## Khdrbs1 (KH domain-containing, RNA-binding, signal transduction-associated protein 1) in Mus musculus (entries 1 to 234 of 468)

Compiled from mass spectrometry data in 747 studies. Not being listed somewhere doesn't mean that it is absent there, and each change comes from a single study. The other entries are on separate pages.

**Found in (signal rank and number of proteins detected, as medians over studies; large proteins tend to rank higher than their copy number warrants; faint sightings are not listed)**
inhibitory forebrain neurons	#94 of 3800 (1 study)
bone marrow stromal cells	#64 of 800 (1 study)
dentate gyrus granule cell layer	#140 of 3700 (1 study)
forebrain excitatory neurons	#160 of 4700 (1 study)
hematopoietic progenitor cells	#200 of 6600 (1 study)
spermatocytes	#210 of 7000 (1 study)
pluripotent stem cells	#220 of 7000 (1 study)
MEF cells	#190 of 5100 (1 study)
primary neurons	#270 of 9200 (1 study)
round spermatids	#240 of 6100 (2 studies, 150 to 330)
leukemia stem cells	#250 of 6100 (2 studies, 140 to 360)
E0771 cells	#250 of 6000 (1 study)
embryonic cerebral cortex	#270 of 6200 (2 studies, 210 to 330)
induced regulatory T cells	#270 of 3800 (1 study)
Pfa1 cells	#280 of 4100 (1 study)
olfactory bulb	#270 of 3600 (3 studies, 240 to 930)
preMegE bone marrow progenitors	#290 of 4200 (1 study)
spermatogonia	#350 of 5900 (2 studies, 220 to 480)
CLU177 cells	#300 of 4100 (1 study)
liver sinusoidal endothelial cells	#390 of 6500 (1 study)
marginal zone B cells	#340 of 4900 (1 study)
splenic marginal zone B cells	#340 of 4900 (1 study)
thymus	#440 of 7800 (3 studies, 290 to 1400)
hepatoma cells	#470 of 8600 (1 study)
IMG microglial cells	#450 of 7700 (2 studies, 340 to 560)
small cell lung cancer cells	#390 of 5700 (1 study)
lung adenocarcinoma cells	#390 of 5500 (1 study)
Neuro-2a cells	#320 of 3500 (3 studies, 240 to 340)
CD8+ T cells	#440 of 6500 (15 studies, middle half 360 to 600)
spinal cord stem cell cultures	#380 of 4900 (1 study)
blood progenitor cells	#500 of 8300 (1 study)
CGR8 cells	#430 of 6000 (1 study)
neural stem cells	#330 of 3600 (4 studies, 260 to 800)
cardiac outflow tract	#450 of 6200 (1 study)
neocortex	#420 of 5100 (1 study)
cortical GFP-negative cells	#370 of 3900 (2 studies, 220 to 520)
tenocytes	#470 of 6200 (1 study)
Hoxb8 progenitor cells	#410 of 4800 (1 study)
MH22a cells	#480 of 6300 (1 study)
CD4+ T cells	#470 of 6100 (9 studies, middle half 380 to 900)
preCFU-E bone marrow progenitors	#400 of 4400 (1 study)
neural progenitor cells	#290 of 2400 (3 studies, 130 to 690)
pancreatic epithelial cells	#440 of 5400 (1 study)
cortical neurons	#440 of 5200 (8 studies, middle half 250 to 560)
splenic red pulp macrophages	#500 of 6400 (1 study)
mast cells	#500 of 6600 (1 study)
T cells	#440 of 5100 (4 studies, 260 to 840)
pre-B cells	#340 of 3000 (2 studies, 300 to 380)
NSC-34 cells	#510 of 6300 (1 study)
microglia	#480 of 5600 (10 studies, middle half 280 to 820)
femur	#520 of 6200 (1 study)
activated B cells	#590 of 7800 (2 studies, 550 to 640)
renal proximal tubule cells	#310 of 2000 (1 study)
cancer-associated fibroblasts	#500 of 5500 (1 study)
γδT17 cells	#540 of 6100 (1 study)
intestine	#610 of 7600 (3 studies, 310 to 950)
spinal cord neural stem cells	#520 of 5400 (1 study)
spleen B cells	#550 of 5900 (2 studies, 530 to 560)
somites	#620 of 7500 (1 study)
cone photoreceptors	#240 of 1100 (1 study)
Y1 cells	#420 of 3400 (1 study)
NIH-3T3 cells	#500 of 4900 (7 studies, 280 to 830)
bone marrow pro/pre-B cells	#470 of 4200 (1 study)
forearm bone	#580 of 6400 (1 study)
Hoxb8-derived macrophages	#520 of 5100 (2 studies, 500 to 550)
bone marrow	#490 of 4400 (4 studies, 310 to 620)
muscle stem cells	#570 of 5900 (2 studies, 300 to 840)
cultured microglia	#630 of 7000 (1 study)
primary myoblasts	#540 of 5000 (2 studies, 500 to 570)
KP-1 cells	#460 of 3600 (1 study)
BMA3.1A7 cells	#560 of 5500 (1 study)
reprogrammed hepatocytes	#470 of 3800 (1 study)
macrophages	#560 of 5500 (2 studies, 320 to 800)
RIL-175 cells	#330 of 1900 (1 study)
bone marrow monocytes	#490 of 4100 (1 study)
pancreatic cancer cells	#650 of 7100 (1 study)
pelvis	#600 of 6100 (1 study)
rod photoreceptors	#250 of 1100 (1 study)
AML cells	#580 of 5600 (1 study)
natural killer cells	#520 of 4600 (2 studies, 360 to 690)
kidney medullary cells	#510 of 4200 (1 study)
fibroblasts	#630 of 6400 (2 studies, 490 to 760)
embryonic fibroblasts	#550 of 4800 (26 studies, middle half 460 to 880)
cortical cultures (Mus musculus with Human alphaherpesvirus 1)	#500 of 4100 (1 study)
LSK hematopoietic stem and progenitor cells	#310 of 1500 (1 study)
retinal progenitor cells	#550 of 4700 (1 study)
Pfa1 embryonic fibroblasts	#350 of 1900 (1 study)
cytotoxic T cells	#670 of 6600 (5 studies, 540 to 850)
MutuDC cells	#680 of 6400 (1 study)
spleen	#680 of 6300 (12 studies, middle half 500 to 1100)
C2C12 myotubes	#630 of 5400 (2 studies, 470 to 790)
large intestine	#740 of 7300 (1 study)
hippocampal CA pyramidal cell layer	#530 of 3800 (1 study)
immortalized bone marrow-derived macrophages	#580 of 4400 (5 studies, 330 to 1400)
naive CD8+ T cells	#600 of 4700 (2 studies, 450 to 750)
anterior presomitic mesoderm	#760 of 7500 (1 study)
kidney glomerulus	#820 of 8800 (1 study)
cortical cultures	#570 of 4200 (1 study)
testis	#680 of 5900 (7 studies, 380 to 2000)
lymph node T cells	#740 of 7000 (1 study)
calvarial osteoblasts	#620 of 4800 (1 study)
paw skin	#750 of 6900 (2 studies, 480 to 1000)
frontal cortex	#660 of 5400 (2 studies, 530 to 800)
skin fibroblasts	#660 of 5400 (1 study)
activated splenocytes	#640 of 5000 (1 study)
Ba/F3 cells	#640 of 4900 (3 studies, 470 to 750)
Th17 cells	#620 of 4600 (2 studies, 560 to 670)
mIMCD-3 cells	#660 of 5100 (2 studies, 520 to 790)
C2C12 cells	#730 of 6100 (2 studies, 670 to 790)
head	#720 of 5800 (1 study)
brainstem	#540 of 3300 (1 study)
J774A.1 cells	#730 of 5900 (1 study)
blood basophils	#580 of 3700 (1 study)
Paneth cells	#650 of 4600 (1 study)
T-cell blasts	#620 of 4100 (1 study)
BV-2 cells	#750 of 6000 (5 studies, 150 to 1700)
hematopoietic stem cells	#380 of 1500 (3 studies, 320 to 470)
posterior presomitic mesoderm	#840 of 7400 (1 study)
embryo	#740 of 5700 (1 study)
Paneth cells (Mus musculus with Salmonella enterica)	#670 of 4600 (1 study)
iKras PDAC cells	#720 of 5100 (1 study)
Hepa 1-6 cells	#780 of 6100 (2 studies, 610 to 960)
MIN6 cells	#750 of 5600 (2 studies, 580 to 930)
hippocampal neurons	#900 of 8000 (1 study)
midbrain	#720 of 5100 (1 study)
Hoxb8-derived neutrophils	#640 of 3900 (1 study)
mammary tumor cells	#540 of 2800 (2 studies, 440 to 650)
spinal cord macrophages	#950 of 8400 (1 study)
dorsal root ganglion	#920 of 7900 (3 studies, 630 to 2300)
kidney tubules	#810 of 6100 (2 studies)
retina	#580 of 3100 (15 studies, middle half 480 to 700)
activated T cells	#500 of 2300 (1 study)
orthotopic ovarian tumor	#320 of 930 (1 study)
glomeruli	#1000 of 9700 (1 study)
ascites	#400 of 1500 (2 studies, 390 to 410)
Hoxb8-FL cells	#540 of 2600 (1 study)
LM3 cells	#800 of 5800 (1 study)
cortical neurons (Mus musculus with West Nile virus)	#740 of 4800 (1 study)
distal colon	#830 of 6000 (1 study)
proximal colon	#830 of 5900 (1 study)
lung tumor	#770 of 5000 (2 studies, 700 to 840)
lineage-negative bone marrow cells	#690 of 4000 (1 study)
peritoneal exudate cells	#760 of 4700 (1 study)
jejunum	#910 of 6700 (2 studies, 710 to 1100)
stomach	#980 of 7700 (3 studies, 470 to 1800)
intestinal epithelial cells	#960 of 7300 (1 study)
neural retina	#910 of 6200 (2 studies, 880 to 930)
podocytes	#850 of 5500 (2 studies, 780 to 920)
immortalized macrophages	#680 of 3400 (2 studies, 320 to 1000)
RAW264.7 cells	#810 of 4900 (5 studies, 690 to 900)
peritoneal macrophages	#980 of 6800 (1 study)
pancreatic islets	#910 of 5900 (5 studies, 650 to 1100)
intestinal organoids	#800 of 4600 (3 studies, 740 to 810)
cerebellum	#800 of 4500 (10 studies, middle half 380 to 940)
naive CD4+ T cells	#660 of 3100 (3 studies, 450 to 2500)
gastruloids	#850 of 5000 (1 study)
ovary	#1000 of 6900 (2 studies, 470 to 1500)
sublingual gland	#750 of 3900 (1 study)
embryonic stem cells	#860 of 4900 (26 studies, middle half 650 to 1000)
AML12 cells	#780 of 4100 (3 studies, 520 to 940)
granulosa cells	#690 of 3200 (1 study)
forebrain	#840 of 4700 (2 studies, 720 to 970)
neuroblastoma tumor	#1100 of 8200 (2 studies, 450 to 1800)
gonadal adipose tissue	#1000 of 6400 (1 study)
fetal liver HSPCs	#770 of 3800 (1 study)
ileum	#760 of 3600 (2 studies, 750 to 770)
calvaria	#860 of 4600 (1 study)
forepaw	#760 of 3500 (1 study)
bone marrow-derived dendritic cells	#700 of 2900 (2 studies, 470 to 940)
bEnd.3 cells	#960 of 5300 (2 studies, 740 to 1200)
left atrium	#960 of 5300 (2 studies, 930 to 990)
splenic CD4+ T cells	#540 of 1700 (1 study)
lymph node fibroblastic reticular cells	#700 of 2800 (1 study)
EpH4 cells	#570 of 1800 (1 study)
colon epithelial cells	#920 of 4700 (5 studies, 650 to 1300)
small intestine epithelium	#880 of 4200 (2 studies, 820 to 940)
N9 microglia	#1100 of 6300 (1 study)
lung	#1000 of 5700 (19 studies, middle half 700 to 1300)
right atrium	#1000 of 5500 (2 studies, 970 to 1100)
GT1-7 cells	#850 of 3700 (1 study)
tendon	#850 of 3600 (1 study)
RAW264.7 cells (Mus musculus with Streptococcus suis)	#750 of 2800 (1 study)
cortico-hippocampal neurons	#880 of 3800 (1 study)
brain endothelial cells	#860 of 3700 (6 studies, 520 to 1600)
heart endothelial cells	#410 of 820 (1 study)
blastocyst	#940 of 4300 (4 studies, 460 to 1300)
muscle-tendon junction	#840 of 3400 (1 study)
bone marrow neutrophils	#930 of 4000 (3 studies, 360 to 1600)
KPK cells	#880 of 3700 (1 study)
skin	#760 of 2600 (4 studies, 400 to 1200)
cortical thymic epithelial cells	#800 of 2900 (1 study)
adipose tissue	#1200 of 6500 (1 study)
gonadal white adipocytes	#1300 of 7600 (1 study)
NCU10K cells	#900 of 3600 (1 study)
liver endothelial cells	#960 of 4100 (1 study)
cerebral cortex	#1000 of 4500 (15 studies, middle half 870 to 1300)
osteoclasts	#890 of 3400 (1 study)
MC3T3 cells	#330 of 480 (1 study)
ventral tegmental area	#870 of 3200 (1 study)
back skin	#920 of 3600 (1 study)
glomerular endothelial cells	#970 of 4000 (1 study)
alveolar type 2 cells	#980 of 3700 (1 study)
mesangial cells	#950 of 3500 (1 study)
small intestine	#1300 of 6000 (2 studies, 1000 to 1500)
glomerulus	#1000 of 4100 (4 studies, 460 to 1300)
submandibular gland	#1000 of 3900 (1 study)
cardiac endothelial cells	#760 of 2100 (1 study)
B16-F10 cells	#1400 of 7400 (1 study)
hepatocytes	#1200 of 5300 (4 studies, 730 to 1500)
lung endothelial cells	#510 of 900 (1 study)
cerebral microvessels	#810 of 2300 (1 study)
colon (Mus musculus with Citrobacter rodentium)	#1200 of 4700 (1 study)
motor cortex	#780 of 2100 (1 study)
embryo head	#1500 of 7400 (1 study)
lung fibroblasts	#1500 of 7100 (1 study)
peritoneal mast cells	#1200 of 4700 (1 study)
striatum	#1200 of 5100 (9 studies, middle half 620 to 1400)
saliva	#910 of 2700 (1 study)
bone marrow-derived dendritic cells (Mus musculus with Murine coronavirus)	#880 of 2600 (1 study)
cortical astrocytes	#1400 of 6500 (1 study)
monocytic MDSCs	#750 of 1900 (1 study)
muscle	#1000 of 3500 (2 studies, 810 to 1300)
brain	#1300 of 5100 (41 studies, middle half 990 to 1500)
bone marrow-derived macrophages	#1200 of 4300 (12 studies, middle half 890 to 1500)
pancreas	#1500 of 7400 (2 studies, 1500 to 1600)
colon epithelium (Mus musculus with Citrobacter rodentium)	#1400 of 6300 (1 study)
primary hepatocytes	#1300 of 4900 (2 studies, 780 to 1700)
alveolar macrophages	#1200 of 4000 (1 study)
Th2 cells	#1500 of 7200 (2 studies, 1000 to 2000)
pericytes	#1300 of 5000 (1 study)
tail tendon	#890 of 2300 (1 study)
colon	#1100 of 3400 (11 studies, middle half 850 to 1200)
circle of Willis	#1200 of 4000 (1 study)
skeletal muscle endothelial cells	#530 of 810 (1 study)